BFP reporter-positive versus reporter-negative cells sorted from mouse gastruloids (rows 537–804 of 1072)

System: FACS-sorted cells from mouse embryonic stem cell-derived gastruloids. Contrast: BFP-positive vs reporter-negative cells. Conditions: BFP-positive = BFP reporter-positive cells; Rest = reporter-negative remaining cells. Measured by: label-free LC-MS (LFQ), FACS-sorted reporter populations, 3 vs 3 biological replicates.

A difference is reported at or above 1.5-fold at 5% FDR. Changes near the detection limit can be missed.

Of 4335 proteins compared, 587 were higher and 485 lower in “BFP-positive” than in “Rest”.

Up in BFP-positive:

| gene | protein id | factor | replicates agreeing | q |
| --- | --- | --- | --- | --- |
| Gna13 | P27601 | 2.2× | 3/3 | 8e-05 |
| Fth1 | P09528 | 2.2× | 3/3 | 0.0001 |
| Eci1 | P42125 | 2.2× | 3/3 | 4e-06 |
| Dus3l | Q91XI1 | 2.2× | 3/3 | 4e-05 |
| Ddt | O35215 | 2.2× | 3/3 | 1e-05 |
| Cacybp | Q9CXW3 | 2.2× | 3/3 | 2e-06 |
| Renbp | P82343 | 2.2× | 3/3 | 0.0001 |
| Prdx6 | O08709 | 2.2× | 3/3 | 5e-07 |
| Rbpms | Q9WVB0 | 2.2× | 3/3 | 0.001 |
| Anxa11 | P97384 | 2.1× | 3/3 | 4e-06 |
| Ppcs | Q8VDG5 | 2.1× | 3/3 | 0.0009 |
| Setx | A2AKX3 | 2.1× | 3/3 | 0.0007 |
| Mtco1 | P00397 | 2.1× | 3/3 | 0.003 |
| Lasp1 | Q61792 | 2.1× | 3/3 | 7e-05 |
| Myo1c | Q9WTI7 | 2.1× | 3/3 | 0.004 |
| Bub1b | Q9Z1S0 | 2.1× | 3/3 | 0.002 |
| Gstt2 | Q61133 | 2.1× | 3/3 | 0.001 |
| Bcat1 | P24288 | 2.1× | 3/3 | 1e-06 |
| Morc3 | F7BJB9 | 2.1× | 3/3 | 2e-05 |
| Smarcad1 | Q04692 | 2.1× | 3/3 | 9e-06 |
| Nfrkb | Q6PIJ4 | 2.1× | 3/3 | 0.002 |
| Rps4l | Q3V1Z5 | 2.1× | 3/3 | 2e-05 |
| Hint1 | P70349 | 2.1× | 3/3 | 1e-05 |
| Hadh | Q61425 | 2.1× | 3/3 | 2e-05 |
| Cdc20 | Q9JJ66 | 2× | 2/2 | 0.002 |
| Ttk | P35761 | 2× | 3/3 | 0.001 |
| Spryd4 | Q91WK1 | 2× | 3/3 | 0.0001 |
| Lrpap1 | P55302 | 2× | 3/3 | 7e-06 |
| Cyb5a | P56395 | 2× | 3/3 | 0.005 |
| Fkbp11 | Q9D1M7 | 2× | 3/3 | 0.003 |
| Acsf2 | Q8VCW8 | 2× | 3/3 | 8e-05 |
| Glb1 | P23780 | 2× | 3/3 | 0.002 |
| Trip12 | G5E870 | 2× | 3/3 | 5e-06 |
| Pawr | Q925B0 | 2× | 2/2 | 0.003 |
| Gcdh | Q60759 | 2× | 3/3 | 0.0001 |
| Col18a1 | P39061 | 2× | 3/3 | 3e-05 |
| Etnk1 | Q9D4V0 | 2× | 3/3 | 0.003 |
| Tpd52 | Q62393 | 2× | 3/3 | 4e-05 |
| Tbc1d13 | Q8R3D1 | 2× | 3/3 | 8e-05 |
| Shmt1 | P50431 | 2× | 3/3 | 6e-06 |
| G3bp2 | P97379 | 1.9× | 3/3 | 1e-05 |
| Prc1 | Q99K43 | 1.9× | 3/3 | 0.0002 |
| Epn2 | Q8CHU3 | 1.9× | 3/3 | 0.0004 |
| Akr1b10 | Q8BIV6 | 1.9× | 3/3 | 0.001 |
| Hexa | P29416 | 1.9× | 3/3 | 0.0002 |
| Rab9a | Q9R0M6 | 1.9× | 3/3 | 3e-05 |
| Lamc1 | P02468 | 1.9× | 3/3 | 8e-05 |
| Akap12 | Q9WTQ5 | 1.9× | 3/3 | 8e-06 |
| Gdpgp1 | Q3TLS3 | 1.9× | 3/3 | 0.003 |
| Pipox | Q9D826 | 1.9× | 3/3 | 5e-05 |
| Arpc1b | Q9WV32 | 1.9× | 3/3 | 0.002 |
| Stard3nl | Q9DCI3 | 1.9× | 3/3 | 0.008 |
| Gldc | Q91W43 | 1.9× | 3/3 | 4e-06 |
| Acadvl | P50544 | 1.9× | 3/3 | 0.0002 |
| Tut1 | Q8R3F9 | 1.9× | 3/3 | 0.0003 |
| Eed | Q921E6 | 1.9× | 3/3 | 2e-05 |
| Ehd1 | Q9WVK4 | 1.9× | 3/3 | 3e-05 |
| Pmm1 | O35621 | 1.9× | 3/3 | 0.003 |
| Nub1 | P54729 | 1.9× | 3/3 | 0.0002 |
| Suz12 | Q80U70 | 1.9× | 3/3 | 2e-05 |
| Usp48 | Q3V0C5 | 1.9× | 3/3 | 0.0002 |
| Hk1 | P17710 | 1.9× | 3/3 | 0.0009 |
| Pias2 | Q8C5D8 | 1.9× | 3/3 | 0.005 |
| Sirt1 | Q923E4 | 1.9× | 3/3 | 0.001 |
| Usp9x | P70398 | 1.9× | 3/3 | 2e-06 |
| Agk | Q9ESW4 | 1.9× | 3/3 | 0.0001 |
| Msh2 | P43247 | 1.9× | 3/3 | 6e-07 |
| Uap1l1 | Q3TW96 | 1.9× | 3/3 | 0.0001 |
| Kif11 | Q6P9P6 | 1.9× | 3/3 | 2e-05 |
| Dlgap5 | Q8K4R9 | 1.9× | 3/3 | 0.0001 |
| Cybc1 | Q3TYS2 | 1.9× | 3/3 | 0.003 |
| Sec24d | Q80V21 | 1.9× | 3/3 | 0.001 |
| Eif4e2 | Q8BMB3 | 1.9× | 3/3 | 0.0004 |
| Acads | Q07417 | 1.9× | 3/3 | 2e-05 |
| Hspbap1 | Q8BK58 | 1.8× | 3/3 | 0.0002 |
| Mcm10 | Q0VBD2 | 1.8× | 3/3 | 0.003 |
| Tfe3 | Q64092 | 1.8× | 3/3 | 0.001 |
| Tjp2 | Q9Z0U1 | 1.8× | 3/3 | 1e-05 |
| Map4k4 | P97820 | 1.8× | 3/3 | 0.004 |
| Csrp1 | P97315 | 1.8× | 3/3 | 0.0002 |
| Irf2bpl | Q8K3X4 | 1.8× | 3/3 | 0.0006 |
| Tigar | Q8BZA9 | 1.8× | 3/3 | 0.01 |
| Baz2a | Q91YE5 | 1.8× | 3/3 | 0.0001 |
| Cc2d1b | Q8BRN9 | 1.8× | 3/3 | 0.003 |
| Gm6710 | A2ART0 | 1.8× | 3/3 | 0.001 |
| Slc38a4 | Q8R1S9 | 1.8× | 3/3 | 0.002 |
| Eif2d | Q61211 | 1.8× | 3/3 | 4e-05 |
| Pir | Q9D711 | 1.8× | 3/3 | 4e-05 |
| Wbp2 | P97765 | 1.8× | 3/3 | 0.004 |
| Sod1 | P08228 | 1.8× | 3/3 | 3e-05 |
| Pals2 | Q9JLB0 | 1.8× | 3/3 | 8e-05 |
| Cpox | P36552 | 1.8× | 3/3 | 0.0002 |
| Taf7 | Q9R1C0 | 1.8× | 3/3 | 0.0009 |
| Rpl37a | P61514 | 1.8× | 3/3 | 0.0003 |
| Txndc17 | Q9CQM5 | 1.8× | 3/3 | 0.0005 |
| Hprt1 | P00493 | 1.8× | 3/3 | 7e-05 |
| Dtymk | P97930 | 1.8× | 3/3 | 0.0001 |
| Anxa6 | Q99JX6 | 1.8× | 3/3 | 5e-06 |
| Mark2 | Q05512 | 1.8× | 3/3 | 0.002 |
| Plk1 | Q07832 | 1.8× | 3/3 | 0.0004 |
| Gcat | O88986 | 1.8× | 3/3 | 0.001 |
| Supt4h1b/Supt4h1a | Q9Z199 | 1.8× | 2/2 | 0.005 |
| Mtmr7 | Q9Z2C9 | 1.8× | 3/3 | 0.002 |
| Aldh6a1 | Q9EQ20 | 1.8× | 3/3 | 0.0006 |
| Cggbp1 | Q8BHG9 | 1.8× | 3/3 | 0.0004 |
| Lemd3 | Q9WU40 | 1.8× | 3/3 | 0.03 |
| Pald1 | P70261 | 1.8× | 3/3 | 0.0002 |
| Actn4 | P57780 | 1.8× | 3/3 | 2e-05 |
| Anxa2 | P07356 | 1.8× | 3/3 | 0.03 |
| Gtse1 | Q8R080 | 1.8× | 3/3 | 0.0003 |
| Rpl35a | O55142 | 1.8× | 3/3 | 2e-05 |
| Ak1 | Q9R0Y5 | 1.8× | 3/3 | 0.0004 |
| Pdhb | Q9D051 | 1.8× | 3/3 | 7e-06 |
| Tomm34 | Q9CYG7 | 1.8× | 3/3 | 2e-05 |
| Trap1 | Q9CQN1 | 1.8× | 3/3 | 4e-06 |
| Kifc1 | Q9QWT9 | 1.8× | 3/3 | 0.0003 |
| Hat1 | Q8BY71 | 1.8× | 3/3 | 0.0006 |
| Hexim1 | Q8R409 | 1.8× | 3/3 | 0.0008 |
| Macf1 | F7ACR9 | 1.7× | 3/3 | 1e-05 |
| Eif1/Eif1b | P48024 | 1.7× | 3/3 | 0.001 |
| Fubp3 | A2AJ72 | 1.7× | 3/3 | 1e-05 |

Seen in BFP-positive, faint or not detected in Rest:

| gene name | accession | replicates detected |
| --- | --- | --- |
| Rpia | P47968 | 3/3 |
| Fgd1 | P52734 | 3/3 |
| Rnf138 | Q9CQE0 | 3/3 |
| Taf1c | Q6PDZ2 | 3/3 |
| Tdrp | Q8C5P7 | 3/3 |
| Fblim1 | Q71FD7 | 3/3 |
| Sp2 | Q9D2H6 | 3/3 |
| Maco1 | Q7TQE6 | 3/3 |
| Dock5 | B2RY04 | 3/3 |
| Wfs1 | P56695 | 3/3 |
| Slc6a6 | O35316 | 3/3 |
| Snx30 | Q8CE50 | 3/3 |
| Rictor | Q6QI06 | 3/3 |
| Bag4 | Q8CI61 | 3/3 |
| Kyat1 | Q8BTY1 | 3/3 |
| Fsd1 | Q7TPM6 | 3/3 |
| Ticrr | Q8BQ33 | 3/3 |
| Cabin1 | G3X8Q1 | 3/3 |
| Tinf2 | Q9QXG9 | 3/3 |
| Ubxn6 | Q99PL6 | 3/3 |
| Phyh | O35386 | 3/3 |
| Gpr107 | Q8BUV8 | 3/3 |
| Pex16 | Q91XC9 | 3/3 |
| Rpusd3 | Q14AI6 | 3/3 |
| Tfcp2l1 | Q3UNW5 | 3/3 |

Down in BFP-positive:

| gene | accession | factor | replicates agreeing | q |
| --- | --- | --- | --- | --- |
| Dnajc9 | Q91WN1 | 1.9× | 3/3 | 0.0001 |
| Fundc2 | Q9D6K8 | 1.9× | 3/3 | 0.004 |
| Arl6 | O88848 | 1.9× | 3/3 | 0.0006 |
| Zmynd8 | Q3V1I9 | 1.9× | 3/3 | 3e-05 |
| Prdx2 | Q61171 | 1.9× | 3/3 | 2e-06 |
| Terf2 | O35144 | 1.9× | 2/2 | 0.006 |
| Gnas | P63094 | 1.9× | 3/3 | 0.0003 |
| H2bu2/H2bc26 | Q9D2U9 | 1.9× | 3/3 | 5e-05 |
| Cdc42bpb | Q7TT50 | 1.9× | 3/3 | 0.002 |
| Phgdh | Q61753 | 1.9× | 3/3 | 4e-06 |
| Eif4g3 | Q80XI3 | 1.9× | 3/3 | 0.0003 |
| Rps6ka3 | P18654 | 1.9× | 3/3 | 3e-05 |
| Lsr | Q99KG5 | 1.9× | 3/3 | 0.0008 |
| Pycr3 | Q9DCC4 | 1.9× | 3/3 | 0.0001 |
| Tm9sf3 | Q9ET30 | 1.9× | 3/3 | 0.0001 |
| Sec11a | Q9R0P6 | 1.9× | 3/3 | 3e-05 |
| Bri3bp | Q8BXV2 | 1.9× | 3/3 | 0.005 |
| Hacd3 | Q8K2C9 | 1.9× | 3/3 | 0.0002 |
| H1-4 | P43274 | 1.9× | 3/3 | 2e-05 |
| Tmed10 | Q9D1D4 | 1.8× | 3/3 | 0.0003 |
| Smarcc2 | Q6PDG5 | 1.8× | 2/2 | 0.005 |
| Phkb | Q7TSH2 | 1.8× | 3/3 | 0.001 |
| Atg4b | Q8BGE6 | 1.8× | 2/2 | 0.0009 |
| Arxes2/Arxes1 | C0HK80 | 1.8× | 2/2 | 0.008 |
| Zranb2 | Q9R020 | 1.8× | 3/3 | 0.0005 |
| Tor1aip1 | Q921T2 | 1.8× | 3/3 | 0.0002 |
| H2-K1 | P01901 | 1.8× | 3/3 | 0.0009 |
| Tmem43 | Q9DBS1 | 1.8× | 3/3 | 0.0007 |
| Cep131 | Q62036 | 1.8× | 3/3 | 0.0002 |
| Cdk4 | P30285 | 1.8× | 3/3 | 0.0002 |
| Tbca | P48428 | 1.8× | 3/3 | 0.0003 |
| Ndufa2 | Q9CQ75 | 1.8× | 3/3 | 0.0008 |
| Creb1 | Q01147 | 1.8× | 3/3 | 0.006 |
| Wdr6 | Q99ME2 | 1.8× | 3/3 | 0.0001 |
| Ssr1 | Q9CY50 | 1.8× | 3/3 | 4e-05 |
| Myo5a | Q99104 | 1.8× | 3/3 | 0.0003 |
| Cisd2 | Q9CQB5 | 1.8× | 3/3 | 0.001 |
| Snx1 | Q9WV80 | 1.8× | 3/3 | 4e-05 |
| Emc4 | Q9CZX9 | 1.8× | 3/3 | 0.002 |
| Baz1a | O88379 | 1.8× | 2/2 | 0.007 |
| Tut4 | B2RX14 | 1.8× | 3/3 | 0.0006 |
| Arid1b | E9Q4N7 | 1.8× | 2/2 | 0.003 |
| Agpat4 | Q8K4X7 | 1.8× | 3/3 | 0.0009 |
| Dbp | Q60925 | 1.8× | 2/2 | 0.003 |
| Qser1 | A0A338P6K9 | 1.8× | 3/3 | 0.001 |
| Uhrf1 | Q8VDF2 | 1.8× | 3/3 | 4e-06 |
| Chmp2a | Q9DB34 | 1.8× | 3/3 | 0.03 |
| Ndufa7 | Q9Z1P6 | 1.8× | 3/3 | 0.004 |
| Vim | P20152 | 1.8× | 3/3 | 5e-06 |
| Clcc1 | Q99LI2 | 1.8× | 2/2 | 0.009 |
| Txndc5 | Q91W90 | 1.8× | 3/3 | 2e-05 |
| Mrtfb | P59759 | 1.7× | 2/2 | 0.02 |
| H1f10 | Q80ZM5 | 1.7× | 3/3 | 0.0003 |
| Slc4a7 | Q8BTY2 | 1.7× | 3/3 | 0.0002 |
| Dpysl3 | Q62188 | 1.7× | 3/3 | 0.0006 |
| Fubp1 | Q91WJ8 | 1.7× | 3/3 | 1e-05 |
| Abitram | Q80ZQ9 | 1.7× | 3/3 | 0.002 |
| Krt8 | P11679 | 1.7× | 3/3 | 0.0005 |
| Dock7 | Q8R1A4 | 1.7× | 3/3 | 0.0009 |
| Ncstn | P57716 | 1.7× | 3/3 | 0.003 |
| Klc1 | Q5UE59 | 1.7× | 3/3 | 0.0003 |
| Tubgcp2 | Q921G8 | 1.7× | 3/3 | 0.0005 |
| Rhog | P84096 | 1.7× | 2/2 | 0.01 |
| Add3 | Q9QYB5 | 1.7× | 3/3 | 0.002 |
| Usp3 | Q91W36 | 1.7× | 3/3 | 0.003 |
| Rcn1 | Q05186 | 1.7× | 3/3 | 0.0002 |
| Iqgap2 | Q3UQ44 | 1.7× | 3/3 | 0.0002 |
| Cfl2 | P45591 | 1.7× | 3/3 | 0.005 |
| Ndufa5 | Q9CPP6 | 1.7× | 3/3 | 0.002 |
| Acp2 | P24638 | 1.7× | 3/3 | 0.0009 |
| Zdbf2 | Q5SS00 | 1.7× | 3/3 | 0.002 |
| Ndufb10 | Q9DCS9 | 1.7× | 3/3 | 7e-05 |
| Txnrd3 | Q99MD6 | 1.7× | 3/3 | 0.007 |
| Tia1 | P52912 | 1.7× | 3/3 | 0.01 |
| Chd7 | A2AJK6 | 1.7× | 3/3 | 0.0002 |
| Nucks1 | Q80XU3 | 1.7× | 3/3 | 0.002 |
| Tmed4 | Q8R1V4 | 1.7× | 3/3 | 0.0007 |
| Usp47 | Q8BY87 | 1.7× | 3/3 | 0.0001 |
| Ccdc88a | Q5SNZ0 | 1.7× | 3/3 | 0.006 |
| Ddx19a | Q61655 | 1.7× | 3/3 | 3e-05 |
| Pctp | P53808 | 1.7× | 2/2 | 0.005 |
| Dhcr7 | O88455 | 1.7× | 3/3 | 0.0005 |
| Pus10 | Q9D3U0 | 1.7× | 3/3 | 0.002 |
| Lancl1 | O89112 | 1.7× | 3/3 | 0.001 |
| Fcsk | Q7TMC8 | 1.7× | 3/3 | 0.001 |
| Gmps | Q3THK7 | 1.7× | 3/3 | 3e-06 |
| Cpt2 | P52825 | 1.7× | 3/3 | 0.0005 |
| Armcx2 | Q6A058 | 1.7× | 2/2 | 0.01 |
| Ergic1 | Q9DC16 | 1.7× | 3/3 | 0.0003 |
| Ppt2 | O35448 | 1.7× | 2/2 | 0.01 |
| Emc3 | Q99KI3 | 1.7× | 3/3 | 0.005 |
| Mettl13 | Q91YR5 | 1.7× | 3/3 | 0.001 |
| Alg2 | Q9DBE8 | 1.7× | 3/3 | 0.0008 |
| Ror2 | Q9Z138 | 1.7× | 2/2 | 0.004 |
| Gnai2 | P08752 | 1.7× | 3/3 | 8e-06 |
| Gng2 | P63213 | 1.7× | 3/3 | 0.003 |
| Lhpp | Q9D7I5 | 1.7× | 3/3 | 0.001 |
| Lamb1 | P02469 | 1.7× | 3/3 | 0.007 |
| RO60 | O08848 | 1.7× | 3/3 | 0.0003 |
| Psip1 | Q99JF8 | 1.7× | 3/3 | 2e-05 |
| Map3k4 | O08648 | 1.7× | 3/3 | 0.001 |
| Cyp51a1 | Q8K0C4 | 1.7× | 3/3 | 7e-05 |
| Cdk13 | Q69ZA1 | 1.7× | 3/3 | 0.004 |
| Pgls | Q9CQ60 | 1.7× | 3/3 | 6e-05 |
| Gng5 | Q80SZ7 | 1.7× | 3/3 | 0.003 |
| Cotl1 | Q9CQI6 | 1.7× | 3/3 | 0.002 |
| Smpd2 | O70572 | 1.7× | 3/3 | 0.008 |
| Rnf113a2 | Q14B01 | 1.7× | 2/2 | 0.005 |
| Cand2 | Q6ZQ73 | 1.7× | 3/3 | 4e-05 |
| Eloa | Q8CB77 | 1.7× | 3/3 | 0.004 |
| Lancl2 | Q9JJK2 | 1.6× | 3/3 | 0.002 |
| Ythdc2 | B2RR83 | 1.6× | 2/2 | 0.02 |
| Son | Q9QX47 | 1.6× | 3/3 | 2e-05 |
| Msi2 | Q920Q6 | 1.6× | 3/3 | 0.0006 |
| Scaf11 | E9PZM7 | 1.6× | 3/3 | 0.0006 |
| Tkfc | Q8VC30 | 1.6× | 3/3 | 0.003 |
| Ddrgk1 | Q80WW9 | 1.6× | 3/3 | 0.02 |
| Focad | A2AKG8 | 1.6× | 3/3 | 0.002 |
| Htatsf1 | Q8BGC0 | 1.6× | 3/3 | 0.002 |
| Ndufb8 | Q9D6J5 | 1.6× | 3/3 | 0.0006 |
| Tfap4 | Q9JIZ5 | 1.6× | 2/2 | 0.006 |
| Luc7l2 | Q7TNC4 | 1.6× | 3/3 | 0.0003 |